Rattus norvegicus Fcgr2 Low affinity immunoglobulin gamma Fc region receptor II [Q63203]

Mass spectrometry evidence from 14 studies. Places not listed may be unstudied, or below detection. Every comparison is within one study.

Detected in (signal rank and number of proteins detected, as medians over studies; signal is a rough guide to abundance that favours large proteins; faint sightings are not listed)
- NR8383 cells | rank 220 of 6000 (1 study)
- spleen | rank 960 of 2600 (1 study)
- liver | rank 1600 of 3400 (9 studies, middle half 990 to 1700)

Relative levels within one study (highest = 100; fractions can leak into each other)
- liver 100, spleen 54

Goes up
- NHE6 knockout vs wild type [hippocampus of young (1.5-month-old) male rats]: 1.8-fold (n=7)
- NHE6 knockout vs wild type [hippocampus of 8.5-month-old male rats]: 2-fold (n=7)
- dexamethasone vs untreated, both at 24 h [primary liver sinusoidal endothelial cells from male Sprague Dawley rats, cultured on collagen]: 1.3-fold (n=3)
- 6 h after oleic acid vs before treatment [lung tissue of rats]: 2-fold (n=3)
- 24 h after oleic acid vs before treatment [lung tissue of rats]: 2.2-fold (n=3)

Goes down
- angiotumoroid (tumor cells plus microvascular fragments) vs microvascular fragment spheroid [angiotumoroids of primary rat breast tumor cells co-cultured with adipose-derived microvascular fragments in low-attachment culture vs spheroids of rat adipose-derived microvascular fragments grown in low-attachment culture]: quantified only in MVF spheroid (n=4)

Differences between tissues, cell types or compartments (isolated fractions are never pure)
- liver vs brain [Rattus norvegicus]: quantified only in liver (n=8, technical repeats)
- testis vs liver, both fresh frozen [Rattus norvegicus]: quantified only in liver frozen (n=4)